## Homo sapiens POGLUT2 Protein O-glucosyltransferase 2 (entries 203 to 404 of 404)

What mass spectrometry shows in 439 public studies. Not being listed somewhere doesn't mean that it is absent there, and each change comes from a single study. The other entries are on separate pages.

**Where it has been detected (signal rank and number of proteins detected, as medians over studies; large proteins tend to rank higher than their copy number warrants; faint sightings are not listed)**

- pericytes (Homo sapiens with Human immunodeficiency virus 1 with Severe acute respiratory syndrome coronavirus 2)  no. 3600 of 6500 (1 study)
- iPSC-derived midbrain dopaminergic neurons  no. 3700 of 6800 (2 studies, 2800 to 4600)
- Calu-3 cells  no. 3900 of 7400 (1 study)
- MD55A3 cells  no. 4000 of 7700 (1 study)
- hTERT RPE-1 cells  no. 4000 of 7800 (2 studies, 3600 to 4400)
- K562 cells  no. 3600 of 6200 (12 studies, middle half 3000 to 4300)
- urothelial cells  no. 3900 of 7500 (1 study)
- HFFF2 cells (Homo sapiens with Human betaherpesvirus 5)  no. 3700 of 6800 (1 study)
- Caco-2 cells (Homo sapiens with Severe acute respiratory syndrome coronavirus 2)  no. 3900 of 7400 (1 study)
- prostate cancer cells  no. 4500 of 9600 (1 study)
- HFF-1 cells (Homo sapiens with Human betaherpesvirus 5)  no. 3300 of 5100 (1 study)
- differentiated neural progenitor cells  no. 3500 of 5900 (1 study)
- SK-N-BE(2) cells (Homo sapiens with Human alphaherpesvirus 3)  no. 3400 of 5600 (1 study)
- Merkel cell carcinoma xenograft tumor (Homo sapiens with Mus musculus)  no. 4800 of 11000 (1 study)
- Caco-2 cells  no. 3900 of 7100 (2 studies, 3800 to 4000)
- KYSE-270 cells  no. 4200 of 8300 (1 study)
- KCNR cells  no. 4300 of 8700 (1 study)
- BLM cells  no. 4100 of 7700 (1 study)
- OECM-1 cells  no. 3800 of 6700 (1 study)
- NCI-H2030 cells  no. 3700 of 6200 (1 study)
- NB4 cells  no. 3700 of 6000 (1 study)
- CD34+ hematopoietic stem/progenitor cells  no. 4000 of 7000 (1 study)
- HepG2 cells  no. 4200 of 7800 (12 studies, middle half 3600 to 4700)
- A431 cells  no. 4300 of 8000 (2 studies, 3600 to 4900)
- skin tumor  no. 3900 of 6500 (1 study)
- telencephalic organoids  no. 3700 of 5900 (1 study)
- Calu-3 cells (Homo sapiens with Severe acute respiratory syndrome coronavirus 2)  no. 4100 of 7400 (1 study)
- cholangiocytes  no. 4200 of 7500 (1 study)
- HFFF2 cells  no. 4000 of 6700 (1 study)
- SW480 cells  no. 4200 of 7400 (4 studies, 3500 to 4700)
- HCT116 cells  no. 4400 of 8100 (8 studies, middle half 4200 to 4900)
- fibroblasts (Homo sapiens with Murine respirovirus)  no. 4200 of 7300 (1 study)
- granulosa cells  no. 3700 of 5700 (1 study)
- pancreatic tumor  no. 4500 of 8200 (2 studies, 4400 to 4500)
- tumor pericytes  no. 3700 of 5600 (1 study)
- liver  no. 3600 of 5400 (2 studies, 3400 to 3900)
- MAST109 cells  no. 4600 of 8700 (1 study)
- A549 cells (Homo sapiens with Influenza A virus)  no. 4700 of 8800 (2 studies, 3600 to 5700)
- QBI-293 cells  no. 4200 of 7000 (1 study)
- LX-2 cells  no. 4300 of 7300 (2 studies, 3800 to 4700)
- A673 cells  no. 4000 of 6300 (1 study)
- MFM223 and MDA-MB-231 cells  no. 4200 of 6900 (1 study)
- HFFF-TERT fibroblasts (Homo sapiens with human cytomegalovirus)  no. 4300 of 7300 (1 study)
- A2780 cells  no. 4400 of 7600 (2 studies, 3800 to 4900)
- SK-MEL-28 cells  no. 5300 of 11000 (1 study)
- PANC-1 cells  no. 4300 of 7200 (2 studies, 2800 to 5800)
- MIA PaCa-2 cells  no. 4200 of 7000 (3 studies, 3900 to 5200)
- liver spheroids  no. 4000 of 5900 (1 study)
- COR-L24 cells  no. 4700 of 8500 (1 study)
- PLB-985 cells  no. 4000 of 5900 (1 study)
- AML cells  no. 3900 of 5700 (1 study)
- SKM-1 cells  no. 4000 of 6000 (1 study)
- OPM-2 cells  no. 4700 of 8100 (1 study)
- pancreatic neuroendocrine neoplasm  no. 4400 of 7000 (1 study)
- HaCaT cells  no. 4800 of 8400 (3 studies, 2600 to 5100)
- MCF7 cells  no. 4300 of 6600 (7 studies, 3100 to 5500)
- leukemic stem/progenitor cells  no. 4700 of 7800 (1 study)
- CD4+ T cells  no. 4700 of 7700 (1 study)
- cancer cell lines  no. 4500 of 6900 (2 studies, 4400 to 4600)
- iPSC-derived macrophages  no. 5200 of 9100 (1 study)
- SKOV3-IP1 cells  no. 4300 of 6300 (1 study)
- gastric cancer cell lines  no. 4700 of 7500 (1 study)
- BT-20 cells  no. 4900 of 8100 (1 study)
- metastatic pancreatic ductal adenocarcinoma tumor  no. 4600 of 7000 (1 study)
- A549 cells  no. 4900 of 8000 (9 studies, middle half 4700 to 5100)
- iPSC-derived midbrain progenitor cells  no. 4600 of 6700 (1 study)
- synovial membrane  no. 4700 of 7000 (1 study)
- T-ALL cells  no. 5000 of 7500 (1 study)
- MCF10A cells  no. 5000 of 7400 (3 studies, 2700 to 5100)
- LS180 cells  no. 6100 of 11000 (1 study)
- SNU-C5 cells  no. 5500 of 8000 (1 study)
- SNU-C5 cells (Homo sapiens with Escherichia coli)  no. 5900 of 9100 (1 study)
- SW1463 cells  no. 5800 of 8600 (1 study)
- colorectal tumor  no. 6300 of 10000 (1 study)
- trophectoderm-like cells  no. 5900 of 8600 (1 study)
- head and neck squamous cell carcinoma tumor  no. 6400 of 9200 (1 study)

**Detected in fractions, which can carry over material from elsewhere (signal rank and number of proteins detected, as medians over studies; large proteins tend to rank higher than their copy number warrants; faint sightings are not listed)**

- HEK293T cells, REEP5-positive ER membrane vesicles  no. 160 of 3700 (1 study)
- SW1573 cells, culture medium  no. 200 of 970 (1 study)
- HEK293T cells, SEC61b-positive ER membrane vesicles  no. 350 of 1700 (1 study)
- HEK293T cells, microsomes  no. 850 of 6400 (1 study)
- PC-3 cells, membranes  no. 1000 of 4600 (1 study)
- HEK293 cells, mitochondria  no. 1500 of 7000 (2 studies, 1400 to 1600)
- HEK293 cells, soluble fraction  no. 1200 of 4200 (1 study)
- neuroblastoma xenograft, plasma membrane  no. 1300 of 4500 (1 study)
- fibroblasts, organelles  no. 1800 of 6700 (1 study)
- fibroblasts, organelles (Homo sapiens with Murine respirovirus)  no. 1800 of 6700 (1 study)

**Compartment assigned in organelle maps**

- endoplasmic reticulum  MRC-5 cells, fibroblasts, U2OS cells, HEK293 cells, iNeurons, CFBE41o- cells, A549 cells

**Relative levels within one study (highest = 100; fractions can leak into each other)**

- biliary tract cancer cell lines 100, kidney cancer cell lines 40, autonomic ganglia cancer cell lines 34, soft tissue cancer cell lines 28, down to haematopoietic and lymphoid cancer cell lines 7
- BT-549 cells 100, HCC1187 cells 41, HCC1569 cells 33, HCC1937 cells 33, down to SK-BR-3 cells 24
- MDA-MB-157 cells 100, T47D cells 83, CAL-51 cells 79, HCC38 cells 65, down to MCF7 cells 36
- BT-549 cells 100, MDA-MB-468 cells 49, HCC1599 cells 46, SUM185PE cells 45, down to MDA-MB-231 cells 32
- induced pluripotent stem cells 100, RKO cells 62, HT-29 cells 25
- Kasumi-1 cells 100, ME-1 cells 87, NB4 cells 59, SKM-1 cells 49, down to KG-1 cells 12
- TALL-104 cells 100, CCRF-HSB-2 cells 90, MOLT-16 cells 71, MOLT-17 cells 55, down to COG-LL-394h cells 9
- KYSE-270 cells 100, COR-L24 cells 89, TT cells 20, SU.86.86 cells 6
- SK-N-AS cells 100, HEK293T cells 43, CAL-33 cells 18, Jurkat cells 12
- RPE1 cells 100, HEK293T cells 96, U2OS cells 64, HCT116 cells 52
- Hep3B cells 100, PLC/PRF/5 cells 88, SNU-182 cells 44, Huh7 cells 33, down to HLE cells 7
- LPS141 cells 100, SK-MEL-147 cells 28, NCI-H1975 cells 25, BLM cells 21, down to MCF7 cells 5
- PANC-1 cells 100, SW1990 cells 76, MIA PaCa-2 cells 43, AsPC-1 cells 15, down to HPAC cells 3
- NOMO-1 cells 100, K562 cells 45, MOLM-16 cells 19
- fractions of HEK293T cells: REEP5-positive ER membrane vesicles 100, microsomes 15, whole 7
- fractions of HEK293T cells: SEC61b-positive ER membrane vesicles 100, microsomes 26, whole 11

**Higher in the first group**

- human 1BR3-hTERT immortalized fibroblasts | 6 Gy irradiation (48 h) vs untreated, in PBRM1 knockout cells | 1.5-fold (n=2)
- human A549 lung adenocarcinoma cells | dexamethasone (1 µM, 48 h) vs untreated | 2.1-fold (n=4)
- human ASC/TERT1 adipose-derived mesenchymal stem cells carrying an empty vector | osteogenic induction for 14 days vs growth medium (day 0), mock control cells | 1.9-fold (n=3)
- human ASC/TERT1 adipose-derived mesenchymal stem cells carrying a control shRNA vector | osteogenic induction for 14 days vs growth medium (day 0), control shRNA cells | 1.9-fold (n=3)
- primary B cells isolated from human peripheral blood and cultured | EBV infection (4 days) vs uninfected | 2.2-fold (n=3)
- primary B cells isolated from human peripheral blood and cultured | EBV infection (7 days) vs uninfected | 3.8-fold (n=3)
- primary B cells isolated from human peripheral blood and cultured | EBV infection (14 days) vs uninfected | 5.5-fold (n=3)
- primary B cells isolated from human peripheral blood and cultured | EBV infection (28 days) vs uninfected | 7.1-fold (n=3)
- surgically resected breast tissue from patients with triple-negative breast cancer | triple-negative breast tumor vs matched adjacent non-tumor tissue | 2.3-fold (n=9)
- brain microvessels isolated from post-mortem human cortex | development group (neonates and infants) vs children and adults | 7.2-fold (n=10)
- cultured human cells (FamC set) | Torin plus ATR inhibitor vs Torin alone | 1.4-fold (n=4)
- cultured human cells (FamB set) | Torin plus ATR inhibitor vs Torin alone | 1.4-fold (n=4)
- cultured human cells | FBL knockdown vs scrambled control, 96 h | 1.3-fold (n=3)
- human gingival fibroblasts cultured in vitro | HSV-1 infection 36 h vs 0 h | 1.7-fold (n=3)
- human gingival fibroblasts cultured in vitro | HSV-1 infection 48 h vs 0 h | 1.7-fold (n=3)
- human gingival fibroblasts cultured in vitro | HSV-1 infection 72 h vs 0 h | 1.8-fold (n=3)
- patient-derived GNS166 glioma stem cells cultured as adherent neural stem cell cultures | 5 µM FRB44 vs untreated | 2.1-fold (n=4)
- patient-derived GNS166 glioma stem cells cultured as adherent neural stem cell cultures | 5 µM FRB56 vs untreated | 1.9-fold (n=4)
- human HCC827 lung adenocarcinoma cells | gefitinib-resistant HCC827/GR vs parental HCC827 | 4-fold (n=3)
- human FreeStyle 293-F (HEK293) suspension cells | AAV5 triple transfection (72 h) vs mock transfection | 1.8-fold (n=3)
- human HL-60 acute myeloid leukemia cells | venetoclax-azacitidine resistant subline vs parental | 2.2-fold (n=4)
- human HMC3 microglial cells | Torin2 (24 h) vs DMSO | 1.6-fold (n=3)
- H9 human embryonic stem cells differentiating into induced neurons by NGN2 induction | day 1 vs day 0 of neuronal differentiation | 1.3-fold (n=2)
- H9 human embryonic stem cells differentiating into induced neurons by NGN2 induction | day 2 vs day 0 of neuronal differentiation | 1.4-fold (n=2)
- day-12 induced neurons derived from human H9 embryonic stem cells | FAM134A/B/C, TEX264 and CCPG1 quintuple knockout vs wild type | 1.4-fold (n=3)
- day-12 induced neurons derived from human H9 embryonic stem cells | ATG12 knockout vs wild type | 1.4-fold (n=3)
- human H9 embryonic stem cell-derived induced neurons at day 20 of differentiation | ATG12 knockout vs wild type | 1.4-fold (n=4)
- human KOLF2.1J iPSCs differentiated into neurons in culture | day 3 of neuronal differentiation vs undifferentiated iPSCs | 2.5-fold (n=5)
- human KOLF2.1J iPSCs differentiated into neurons in culture | day 7 of neuronal differentiation vs undifferentiated iPSCs | 2.8-fold (n=5)
- human KOLF2.1J iPSCs differentiated into neurons in culture | day 10 of neuronal differentiation vs undifferentiated iPSCs | 1.5-fold (n=5)
- human KOLF2.1J iPSCs differentiated into neurons in culture | day 14 of neuronal differentiation vs undifferentiated iPSCs | 1.6-fold (n=5)
- human NGN3-inducible iPSC-derived neurons (NGN3m line) differentiated in culture | day 1 vs day 0 of doxycycline-induced NGN3 differentiation | 2.4-fold (n=3)
- human NGN3-inducible iPSC-derived neurons (NGN3m line) differentiated in culture | day 3 vs day 0 of doxycycline-induced NGN3 differentiation | 3.2-fold (n=3)
- human NGN3-inducible iPSC-derived neurons (NGN3m line) differentiated in culture | day 5 vs day 0 of doxycycline-induced NGN3 differentiation | 3.1-fold (n=3)
- human Ff-I01 iPSCs differentiated into hepatocyte-like cells in 2D culture | day 7 of differentiation vs day 0 iPSCs | 1.4-fold (n=3)
- human Ff-I01 iPSCs differentiated into hepatocyte-like cells in 2D culture | day 9 of differentiation vs day 0 iPSCs | 1.6-fold (n=3)
- human JMSU1 bladder cancer cells | erdafitinib-resistant vs parental | 1.8-fold (n=3)
- human K029A melanoma cells | chronic BRAF-inhibitor resistant vs parental, both DMSO-treated | 1.9-fold (n=3)
- early-stage non-small cell lung cancer tumours | large cell neuroendocrine carcinoma vs adenocarcinoma | 1.3-fold (n=10)
- human MCF7 breast cancer cells | STARD7 shRNA knockdown vs control shRNA | 1.7-fold (n=3)
- human MIA PaCa-2 pancreatic cancer cells | JPH203 vs untreated | 1.5-fold (n=3)
- primary human myotubes differentiated in culture from skeletal muscle myoblasts in serum-free medium | IGF1 supplementation vs none, day 7 of differentiation | 3.9-fold (n=4)
- primary human myotubes differentiated in culture from skeletal muscle myoblasts in serum-free medium | IGF1 supplementation vs none, day 8 of differentiation | 2-fold (n=4)
- primary human myotubes differentiated in culture from skeletal muscle myoblasts in serum-free medium | IGF1 supplementation vs none, day 9 of differentiation | 2-fold (n=4)
- human pancreatic ductal adenocarcinoma cells | sotorasib plus JWJ-01-306 vs sotorasib alone (5 days) | 2-fold (n=3)
- human induced pluripotent stem cell-derived retinal pigment epithelium monolayers | 12 h after enzymatic dissociation vs undissociated monolayer | 1.3-fold (n=3)
- human SK-N-BE2 neuroblastoma cells | VZV infection (30 h) vs uninfected | 1.6-fold (n=4)
- human SW620 colorectal adenocarcinoma cells vs human SW480 colorectal adenocarcinoma cells | SW620 vs SW480 cells | 1.5-fold (n=3)
- human naive pluripotent stem cells differentiated in 2D culture toward trophectoderm | 2% DMSO vs N2B27 medium without DMSO | 2.4-fold

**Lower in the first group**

- human AC16 cardiomyocyte cell line cells | shRPL3 with RPL3L expression vs parental RPL3-expressing cells, both with doxycycline for 8 days | 1.6-fold (n=3)
- human cerebral organoids derived from stem cells | day 25 vs day 0 of differentiation | 1.5-fold (n=4)
- human cerebral organoids derived from stem cells | day 43 vs day 0 of differentiation | 1.5-fold (n=4)
- human cerebral organoids derived from stem cells | day 70 vs day 0 of differentiation | 2.3-fold (n=4)
- human cerebral organoids derived from stem cells | day 120 vs day 0 of differentiation | 2.7-fold (n=4)
- 10-week cortical organoids differentiated from human induced pluripotent stem cells vs human induced pluripotent stem cells (UCLiOO017-A-1 line) | cortical organoids (IDMA medium) vs undifferentiated iPSCs | quantified only in iPSC (n=3)
- human neural stem cells differentiated in culture for 14 days vs human neural stem cells in culture | 14 days of differentiation (PBS) vs undifferentiated | 1.6-fold (n=3)
- human neocortex-derived neuroepithelial stem cell cultures | 30 days of differentiation vs undifferentiated stem cells | 2.5-fold (n=3)
- human neocortex-derived neuroepithelial stem cell cultures | 60 days of differentiation vs undifferentiated stem cells | 3-fold (n=3)
- human neocortex-derived neuroepithelial stem cell cultures | 90 days of differentiation vs undifferentiated stem cells | 3.6-fold (n=3)
- human neocortex-derived neuroepithelial stem cell cultures | 120 days of differentiation vs undifferentiated stem cells | 1.7-fold (n=2)
- embryoid bodies differentiated from human HS980 embryonic stem cells vs human HS980 embryonic stem cells | embryoid body differentiation vs undifferentiated stem cells | 1.3-fold (n=3)
- normal human epidermal keratinocytes cultured from neonatal foreskin | Q-VD-OPh vs DMSO vehicle | quantified only in DMSO vehicle (n=3)
- FACS-sorted erythroid cells from in vitro differentiation of human CD34+ hematopoietic stem and progenitor cells | polychromatophilic stage vs late basophilic stage | 1.5-fold (n=4)
- human Flp-In T-REx HEK293 cells inducibly expressing V5-FLAG-tagged GCase or empty vector | E326K GCase overexpression vs empty vector | 1.8-fold (n=2)
- human Flp-In T-REx HEK293 cells inducibly expressing V5-FLAG-tagged GCase or empty vector | L444P GCase overexpression vs empty vector | 2-fold (n=2)
- human HEK293T cells | chronic heat stress 39 °C for 1 day vs 37 °C, Hsp90α knockout | 2.3-fold (n=3)
- human HEK293T cells | chronic heat stress 39 °C for 1 day vs 37 °C, Hsp90β knockout | 1.9-fold (n=3)
- human HEK293T cells | DMAC1 knockout vs wild type | 1.6-fold (n=3)
- immature hepatocytes (day 16 of differentiation) derived from human embryonic stem cells | HNF4A DNA-binding domain deletion vs wild type, at day 16 | 3.1-fold (n=4)
- human Huh7.5 hepatoma cells transduced with lentivirus | Zika virus infection vs mock, in empty-vector control cells | 2.9-fold (n=4)
- human Huh7.5 hepatoma cells transduced with lentivirus | dengue virus 2 infection vs mock, in empty-vector control cells | 2.5-fold (n=5)
- induced hepatocytes differentiated from human iPSCs in culture vs human induced pluripotent stem cells | induced hepatocytes vs iPSCs, both control | 1.6-fold (n=5)
- human iPSC-derived NGN2-induced glial-free excitatory neurons (igNeurons) differentiated from iPSCs | day 40 neurons vs undifferentiated iPSCs | quantified only in iPSC day 0 (n=3)
- kidney organoids differentiated from human induced pluripotent stem cells | day 34 vs day 22 of differentiation | 1.8-fold (n=3)
- human MDA-MB-231 breast cancer cells | palbociclib (7 days) vs DMSO, in serum-containing medium | 1.4-fold (n=2)
- human MDA-MB-231 breast cancer cells | palbociclib (7 days) vs DMSO, serum-free medium for the last 24 h | 1.4-fold (n=3)
- human PC3 cells | compound T (48 h) vs DMSO | 1.6-fold (n=3)
- human ReNcell neural stem cells differentiated into neurons | day 8 vs day 0 of neuronal induction, 2D culture | 1.3-fold (n=2)
- human ReNcell neural stem cells differentiated into neurons | day 18 vs day 0 of neuronal induction, 2D culture | 1.5-fold (n=2)
- human RPE1 cells arrested in G1 with palbociclib | enlarged cells vs contact-inhibited cells, both in palbociclib for 6 days | 1.7-fold (n=3)
- in vitro differentiated human SGBS adipocytes | 10 µM TBBPA vs DMSO (8 days) | 1.9-fold (n=4)
- human U-2 OS osteosarcoma cells | CPSF6 knockdown vs non-silencing control, both at 37 °C | 1.8-fold (n=4)
- human U-2 OS osteosarcoma cells | 32 °C vs 37 °C in non-silencing control cells | 1.6-fold (n=4)
- human UM-Chor1 chordoma cells expressing Cas9 | TBXT-inhibiting DARPin D4 vs control DARPin E3_5, both with IGFBP3 knockout | 2.3-fold (n=3)
- human WaGa Merkel cell carcinoma cells | TA shRNA knockdown vs no knockdown, both with doxycycline for 9 days | quantified only in control (n=3)
- human WERI-RB1 retinoblastoma cells | etoposide-resistant WERI-ETOR vs parental WERI-RB1 | 3.5-fold (n=5)

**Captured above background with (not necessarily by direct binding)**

- anti-FLAG pull-downs from human cells expressing FLAG-tagged constructs | RP11-433J24.5 microprotein pull-down vs FLAG control | quantified only in RP11-433J24.5 bait (n=3)
- GFP-Trap pull-downs from human HEK293 cells overexpressing EGFP-tagged constructs | EGFP-MAST1 truncation mast116 pull-down vs EGFP alone | quantified only in MAST1 trunc 116 (n=3)
- streptavidin pull-downs of biotinylated proteins from human HEK293 T-REx cells expressing miniTurboID-V5 | PRICKLE3 miniTurboID vs miniTurboID alone | 4.2-fold (n=5)

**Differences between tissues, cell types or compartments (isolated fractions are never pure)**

- Homo sapiens CD4+ T cells | nucleus vs cytosol, resting cells | 2-fold lower (n=3)
- Homo sapiens | immortalized HCMEC/D3 cells vs primary HBMVEC | 1.9-fold lower (n=3)
- human HEK293T cells expressing cleavable epitope-tagged REEP5 | microsomes vs cell lysate | 2.2-fold higher (n=3)
- human HEK293T cells expressing cleavable epitope-tagged SEC61b | microsomes vs cell lysate | 2.2-fold higher (n=3)
- Homo sapiens | hepatic stellate cells vs hepatocytes | 6.9-fold higher (n=3)
- Homo sapiens | HT-29 cells vs iPSCs | 3.8-fold lower (n=3)
- Homo sapiens | hiPS cells vs HEK293 cells, both carrying inducible KRAB-dCas9 | 2.5-fold higher (n=3)
- Homo sapiens | liver sinusoidal endothelial cells vs hepatocytes | 3.7-fold higher (n=3)
- Homo sapiens | RKO cells vs iPSCs | 1.6-fold lower (n=3)